== ncbp1-a, Nuclear cap-binding protein subunit 1-A, Xenopus laevis [Q6GQ80] ==

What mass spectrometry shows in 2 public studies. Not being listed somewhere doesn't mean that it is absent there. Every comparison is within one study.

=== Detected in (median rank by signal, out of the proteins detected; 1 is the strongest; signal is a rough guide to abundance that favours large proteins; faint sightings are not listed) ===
  oocytes — rank 3100 of 5100 (1 study)

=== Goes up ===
  UV-C irradiated DNA vs untreated DNA, in sperm chromatin re-isolated from Xenopus laevis egg extract: 2.9× (n=4)

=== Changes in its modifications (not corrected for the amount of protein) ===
  S22 phosphorylation (Q6GQ80): Gwl depletion vs control antibody, 4 h after germinal vesicle breakdown, in progesterone-matured Xenopus laevis oocytes injected with HA-TRIM21 mRNA: 9.6× lower (n=5)
  T21 phosphorylation (Q6GQ80): Gwl depletion vs control antibody, at germinal vesicle breakdown, in progesterone-matured Xenopus laevis oocytes injected with HA-TRIM21 mRNA: 4.1× lower (n=5)
  T21 phosphorylation (Q6GQ80): Gwl depletion vs control antibody, 4 h after germinal vesicle breakdown, in progesterone-matured Xenopus laevis oocytes injected with HA-TRIM21 mRNA: 17× lower (n=5)